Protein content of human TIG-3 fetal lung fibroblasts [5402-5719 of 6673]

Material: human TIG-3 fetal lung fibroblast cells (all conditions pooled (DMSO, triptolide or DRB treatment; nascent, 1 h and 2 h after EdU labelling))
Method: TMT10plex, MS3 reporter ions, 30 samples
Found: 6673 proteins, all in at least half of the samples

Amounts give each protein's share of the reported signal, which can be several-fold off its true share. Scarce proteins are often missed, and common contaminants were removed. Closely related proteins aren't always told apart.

rank	gene name	protein id	share (ppm)	detected in
5402	COX6B1	P14854	4.9	20/30
5403	PLAT	P00750	4.8	30/30
5404	CFAP298	P57076	4.8	30/30
5405	GUSB	P08236	4.8	30/30
5406	MAX	P61244	4.8	30/30
5407	NUDT9	Q9BW91	4.8	30/30
5408	LSAMP	Q13449	4.8	29/30
5409	C1orf50	Q9BV19	4.8	30/30
5410	VLDLR	P98155	4.8	29/30
5411	JADE2	Q9NQC1	4.8	30/30
5412	VWA3B	Q502W6	4.8	29/30
5413	NRIP1	P48552	4.8	30/30
5414	SIRPA/SIRPB1	P78324	4.8	28/30
5415	MUS81	Q96NY9	4.8	22/30
5416	HNRPA3	B4DDB6	4.8	30/30
5417	MAN2C1	Q9NTJ4	4.8	30/30
5418	TARBP1	Q13395	4.8	30/30
5419	HEXB	P07686	4.8	30/30
5420	SYVN1	Q86TM6	4.8	30/30
5421	SAMD9	Q5K651	4.8	26/30
5422	RMND1	Q9NWS8	4.8	30/30
5423	IMPA1	P29218	4.8	30/30
5424	ASL	P04424	4.8	30/30
5425	TRMT11	Q7Z4G4	4.8	30/30
5426	NDUFS8	O00217	4.7	30/30
5427	KDSR	Q06136	4.7	30/30
5428	SLC25A4	P12235	4.7	24/30
5429	SNRNP48	Q6IEG0	4.7	30/30
5430	GMNN	O75496	4.7	30/30
5431	SNUPN	O95149	4.7	30/30
5432	C10orf12	A0PJI9	4.7	20/30
5433	C1GALT1C1	Q96EU7	4.7	28/30
5434	MAPK9	P45984	4.7	30/30
5435	ZHX3	Q9H4I2	4.7	30/30
5436	MRRF	Q96E11	4.7	20/30
5437	ARL5B	Q96KC2	4.7	30/30
5438	ING3	Q9NXR8	4.7	30/30
5439	FEZ2	Q9UHY8	4.7	30/30
5440	TGFB1	P01137	4.7	30/30
5441	NR2F6	P10588	4.7	30/30
5442	TKFC	Q3LXA3	4.7	30/30
5443	EPB41L1	Q9H4G0	4.7	30/30
5444	RGL2	O15211	4.7	20/30
5445	TRAF1	Q13077	4.6	30/30
5446	BLOC1S3	Q6QNY0	4.6	30/30
5447	ARMH3	Q5T2E6	4.6	30/30
5448	TRPM4	Q8TD43	4.6	30/30
5449	OTULIN	Q96BN8	4.6	21/30
5450	SARS2	Q9NP81	4.6	30/30
5451	GPR180	Q86V85	4.6	30/30
5452	ATXN7L3	Q14CW9	4.6	20/30
5453	TXNL4B	Q9NX01	4.6	28/30
5454	PLEKHF1	Q96S99	4.6	30/30
5455	NPRL3	Q12980	4.6	30/30
5456	RIC1	Q4ADV7	4.6	30/30
5457	NPHP3	Q7Z494	4.6	30/30
5458	EVL	Q9UI08	4.6	30/30
5459	DNAH3	Q8TD57	4.6	29/30
5460	NPEPL1	Q8NDH3	4.6	30/30
5461	BRMS1	Q9HCU9	4.6	30/30
5462	MAPKAPK3	Q16644	4.6	30/30
5463	CPAP	Q9HC77	4.6	30/30
5464	CCS	O14618	4.6	30/30
5465	SLC27A4	Q6P1M0	4.6	30/30
5466	ZNF362	Q5T0B9	4.6	30/30
5467	HASPIN	Q8TF76	4.6	29/30
5468	PSMG2	Q969U7	4.6	30/30
5469	SINHCAF	Q9NP50	4.6	30/30
5470	CLP1	Q92989	4.6	30/30
5471	RAVER2	Q9HCJ3	4.5	20/30
5472	MRPL18	Q9H0U6	4.5	29/30
5473	MRPS26	Q9BYN8	4.5	30/30
5474	TBC1D24	Q9ULP9	4.5	20/30
5475	TRIM47	Q96LD4	4.5	30/30
5476	BRCA1	P38398	4.5	30/30
5477	TPST2	O60704	4.5	30/30
5478	MLPH	Q9BV36	4.5	30/30
5479	ATP1B1	P05026	4.5	30/30
5480	SENP7	Q9BQF6	4.5	30/30
5481	ACTR5	Q9H9F9	4.5	30/30
5482	REST	Q13127	4.5	30/30
5483	FBXL3	Q9UKT7	4.5	20/30
5484	DNM1L	D3DUW7	4.5	30/30
5485	CLPP	Q16740	4.5	30/30
5486	IP6K1	Q92551	4.5	30/30
5487	PLBD2	Q8NHP8	4.5	30/30
5488	MED26	O95402	4.5	30/30
5489	PLEKHA1	Q9HB21	4.5	30/30
5490	DOCK9	Q9BZ29	4.5	30/30
5491	ALDH1L1	O75891	4.5	28/30
5492	ARRDC1	Q8N5I2	4.5	30/30
5493	NRF1	Q16656	4.5	26/30
5494	SH2D5	Q6ZV89	4.5	30/30
5495	MRPL32	Q9BYC8	4.5	26/30
5496	HIVEP1	P15822	4.4	29/30
5497	ST7	Q9NRC1	4.4	30/30
5498	PLEKHG5	O94827	4.4	30/30
5499	CCBE1	Q6UXH8	4.4	30/30
5500	C1orf52	Q8N6N3	4.4	30/30
5501	SCRN3	Q0VDG4	4.4	20/30
5502	MRPL23	Q16540	4.4	30/30
5503	PNPLA8	Q9NP80	4.4	30/30
5504	USF1	P22415	4.4	30/30
5505	SERINC1	Q9NRX5	4.4	30/30
5506	PROX2/PROX1	Q3B8N5	4.4	20/30
5507	MSL3	Q8N5Y2	4.4	21/30
5508	ICE2	Q659A1	4.4	30/30
5509	TFE3	P19532	4.4	30/30
5510	RBM41	Q96IZ5	4.4	30/30
5511	NARF	Q9UHQ1	4.4	21/30
5512	PARL	Q9H300	4.4	29/30
5513	TEFM	Q96QE5	4.4	30/30
5514	ABCB8	Q9NUT2	4.4	30/30
5515	FGD1	P98174	4.4	30/30
5516	APBB2	Q92870	4.4	30/30
5517	B3KMG8	B3KMG8	4.4	30/30
5518	ARPIN	Q7Z6K5	4.4	30/30
5519	CCDC102A	Q96A19	4.4	20/30
5520	LAYN	Q6UX15	4.4	30/30
5521	ZNF444	Q8N0Y2	4.4	30/30
5522	THG1L	Q9NWX6	4.3	29/30
5523	ARHGAP24	Q8N264	4.3	20/30
5524	FNTA	P49354	4.3	30/30
5525	SPAST	Q9UBP0	4.3	30/30
5526	MAD2L2	Q9UI95	4.3	30/30
5527	MOSPD1	Q9UJG1	4.3	30/30
5528	ASXL2	Q76L83	4.3	30/30
5529	D7RF68	D7RF68	4.3	29/30
5530	MED20	Q9H944	4.3	30/30
5531	PRR3	P79522	4.3	30/30
5532	PEG10	Q86TG7	4.3	30/30
5533	PEX1	O43933	4.3	30/30
5534	ZNF84	P51523	4.3	30/30
5535	TRAF2	Q12933	4.3	26/30
5536	ACVR1	Q04771	4.3	30/30
5537	TIPIN	Q9BVW5	4.3	30/30
5538	REL	Q04864	4.3	27/30
5539	GSTM1	P09488	4.3	27/30
5540	TAB2	Q9NYJ8	4.3	30/30
5541	MAPKBP1	O60336	4.3	30/30
5542	ALDH1B1	P30837	4.3	30/30
5543	RTN3	O95197	4.3	29/30
5544	BLZF1	Q9H2G9	4.2	30/30
5545	ABCA13	Q86UQ4	4.2	16/30
5546	SLC20A2	Q08357	4.2	30/30
5547	XXYLT1	Q8NBI6	4.2	30/30
5548	SLC25A16	P16260	4.2	20/30
5549	ISCA2	Q86U28	4.2	30/30
5550	SEC14L2	O76054	4.2	30/30
5551	ENC1	O14682	4.2	30/30
5552	KYAT3	Q6YP21	4.2	30/30
5553	STK38L	Q9Y2H1	4.2	20/30
5554	GPCPD1	Q9NPB8	4.2	20/30
5555	ARL6IP6	Q8N6S5	4.2	30/30
5556	NUDT1	P36639	4.2	30/30
5557	PLPBP	O94903	4.2	30/30
5558	ANTXR1	Q9H6X2	4.2	30/30
5559	ITM2B	Q9Y287	4.2	30/30
5560	PHLDA3	Q9Y5J5	4.2	30/30
5561	GNPTAB	Q3T906	4.2	20/30
5562	XRCC3	O43542	4.2	30/30
5563	UNC119B	A6NIH7	4.2	20/30
5564	ALMS1	Q8TCU4	4.2	30/30
5565	TYW1/TYW1B	Q9NV66	4.2	30/30
5566	BCL7C	Q8WUZ0	4.1	29/30
5567	JAGN1	Q8N5M9	4.1	20/30
5568	DGKH	Q86XP1	4.1	29/30
5569	TRIM41	Q8WV44	4.1	30/30
5570	TCEAL4	Q96EI5	4.1	30/30
5571	TNRC6C	Q9HCJ0	4.1	20/30
5572	PRRX2	Q99811	4.1	30/30
5573	ANKRD26	Q9UPS8	4.1	20/30
5574	PI4K2B	Q8TCG2	4.1	30/30
5575	POLR1D	P0DPB5	4.1	29/30
5576	CCDC127	Q96BQ5	4.1	20/30
5577	NAP1L5	Q96NT1	4.1	30/30
5578	PIGG	Q5H8A4	4.1	30/30
5579	IFT52	Q9Y366	4.1	30/30
5580	TUT4	Q5TAX3	4.1	30/30
5581	PPP2R5C	Q13362	4.1	29/30
5582	TAF12	Q16514	4.1	30/30
5583	BAX	Q07812	4.1	29/30
5584	KANSL3	Q9P2N6	4.1	30/30
5585	DIS3L	Q8TF46	4.1	30/30
5586	AMBRA1	Q9C0C7	4.1	30/30
5587	GPAM	Q9HCL2	4.1	20/30
5588	PI4KB	Q9UBF8	4.1	30/30
5589	CD248	Q9HCU0	4.1	29/30
5590	MON1B	Q7L1V2	4.1	30/30
5591	ASB3	Q9Y575	4.1	30/30
5592	KIAA0586	Q9BVV6	4.1	30/30
5593	PLPP1	O14494	4	30/30
5594	GOLT1B	Q9Y3E0	4	30/30
5595	FHOD3	Q2V2M9	4	30/30
5596	KATNBL1	Q9H079	4	20/30
5597	NEK4	P51957	4	30/30
5598	GOLGA7	Q7Z5G4	4	28/30
5599	PTPN21	Q16825	4	30/30
5600	TRIM59	Q8IWR1	4	30/30
5601	SIGMAR1	Q99720	4	30/30
5602	CHEK2	O96017	4	30/30
5603	TIMM13	Q9Y5L4	4	20/30
5604	ACD	Q96AP0	4	30/30
5605	LRRC14	Q15048	4	29/30
5606	LYSMD2	Q8IV50	4	30/30
5607	PMF1	Q6P1K2	4	30/30
5608	COX15	Q7KZN9	4	30/30
5609	IGFBP3	B3KWK7	4	30/30
5610	ACOT13	Q9NPJ3	4	30/30
5611	PPM1F	P49593	4	30/30
5612	LXN	Q9BS40	4	30/30
5613	MTMR3	Q13615	4	30/30
5614	POLG	P54098	4	30/30
5615	FAM83G	A6ND36	4	30/30
5616	DNAH8	Q96JB1	4	30/30
5617	LATS2	Q9NRM7	4	30/30
5618	ZNHIT2	Q9UHR6	4	30/30
5619	MTMR14	Q8NCE2	4	30/30
5620	ZFPL1	O95159	4	30/30
5621	TNKS	O95271	4	30/30
5622	NAA30	Q147X3	4	30/30
5623	SOS1	Q07889	4	30/30
5624	CCDC8	Q9H0W5	4	30/30
5625	BTBD9	Q96Q07	4	20/30
5626	BRCA2	P51587	3.9	30/30
5627	CCNC	P24863	3.9	30/30
5628	ATP9B	O43861	3.9	30/30
5629	USP9Y	O00507	3.9	30/30
5630	A8KAM7	A8KAM7	3.9	20/30
5631	TFAP4	Q01664	3.9	27/30
5632	SLC38A5	Q8WUX1	3.9	20/30
5633	DUS1L	Q6P1R4	3.9	30/30
5634	SPEG	Q15772	3.9	23/30
5635	CCDC71L	Q8N9Z2	3.9	30/30
5636	RFWD3	Q6PCD5	3.9	29/30
5637	GBA1	P04062	3.9	30/30
5638	GRAMD2B	Q96HH9	3.9	30/30
5639	TAF11	Q15544	3.9	30/30
5640	EVI5L	Q96CN4	3.9	30/30
5641	PRXL2C	Q7RTV5	3.9	30/30
5642	IAH1	Q2TAA2	3.9	30/30
5643	DYNC2I1	Q8WVS4	3.9	30/30
5644	ATG2A	Q2TAZ0	3.9	29/30
5645	ZKSCAN8	Q15776	3.9	30/30
5646	MCUB	Q9NWR8	3.9	30/30
5647	LGMN	Q99538	3.9	29/30
5648	SLC16A7	O60669	3.9	20/30
5649	ALPK2	Q86TB3	3.8	30/30
5650	AKAP10	O43572	3.8	29/30
5651	LIMK1	P53667	3.8	24/30
5652	UBE2V2/UBE2V1	Q15819	3.8	30/30
5653	RAB33B	Q9H082	3.8	30/30
5654	ERBB2	P04626	3.8	20/30
5655	BLTP2	Q14667	3.8	30/30
5656	MECOM	Q03112	3.8	30/30
5657	CIAO2B	Q9Y3D0	3.8	30/30
5658	GUF1	Q8N442	3.8	26/30
5659	FSAF1	Q8NDD1	3.8	20/30
5660	KLHL7	Q8IXQ5	3.8	29/30
5661	PRR11	Q96HE9	3.8	20/30
5662	CFAP47	Q6ZTR5	3.8	20/30
5663	LIMK2	P53671	3.8	20/30
5664	SLC9A7	Q96T83	3.8	30/30
5665	ESCO2	Q56NI9	3.8	30/30
5666	FBXO5	Q9UKT4	3.8	29/30
5667	TRPM7	Q96QT4	3.8	30/30
5668	HAUS7	Q99871	3.8	30/30
5669	UQCRQ	O14949	3.7	30/30
5670	MIS12	Q9H081	3.7	30/30
5671	PRKD2	Q9BZL6	3.7	20/30
5672	B4GALT1	P15291	3.7	24/30
5673	RGPD5	Q99666	3.7	30/30
5674	ANKIB1	Q9P2G1	3.7	30/30
5675	GAN	Q9H2C0	3.7	25/30
5676	TAF8	Q7Z7C8	3.7	30/30
5677	DNAJC30	Q96LL9	3.7	29/30
5678	DCUN1D1	Q96GG9	3.7	25/30
5679	R3HDM2	Q9Y2K5	3.7	30/30
5680	FDXR	P22570	3.7	30/30
5681	NSUN6	Q8TEA1	3.7	29/30
5682	PIAS1	O75925	3.7	30/30
5683	RMDN1	Q96DB5	3.7	30/30
5684	TCEAL3/TCEAL5/TCEAL6	Q969E4	3.7	30/30
5685	TMEM41B	Q5BJD5	3.7	30/30
5686	SSBP4	Q9BWG4	3.7	20/30
5687	PHKA1	P46020	3.7	17/30
5688	SLC4A4	Q9Y6R1	3.7	30/30
5689	NOCT	Q9UK39	3.7	30/30
5690	VGLL4	Q14135	3.7	20/30
5691	CASS4	Q9NQ75	3.7	28/30
5692	UBE3B	Q7Z3V4	3.7	29/30
5693	SZRD1	Q7Z422	3.7	27/30
5694	TXNDC15	Q96J42	3.7	20/30
5695	TENM4	Q6N022	3.7	30/30
5696	EHD3	Q9NZN3	3.7	23/30
5697	CENPK	Q9BS16	3.6	20/30
5698	WEE1	P30291	3.6	29/30
5699	CASP8AP2	Q9UKL3	3.6	28/30
5700	EIF2AK3	Q9NZJ5	3.6	30/30
5701	SMAD2	Q15796	3.6	30/30
5702	PLPP2	O43688	3.6	30/30
5703	CXorf38	Q8TB03	3.6	30/30
5704	WSB2	Q9NYS7	3.6	20/30
5705	SNX19	Q92543	3.6	20/30
5706	RNF170	Q96K19	3.6	30/30
5707	METTL9	Q9H1A3	3.6	30/30
5708	COLEC12	Q5KU26	3.6	30/30
5709	PRSS23	O95084	3.6	22/30
5710	IRF2	P14316	3.6	30/30
5711	MELK	Q14680	3.6	20/30
5712	PRMT7	Q9NVM4	3.6	29/30
5713	INPP5A	Q14642	3.6	30/30
5714	RBFA	Q8N0V3	3.6	29/30
5715	ERI3	O43414	3.6	30/30
5716	ALDH3A2	P51648	3.6	30/30
5717	WNK4	Q96J92	3.6	30/30
5718	CTDSP2	O14595	3.6	30/30
5719	TMEM131L	A2VDJ0	3.5	30/30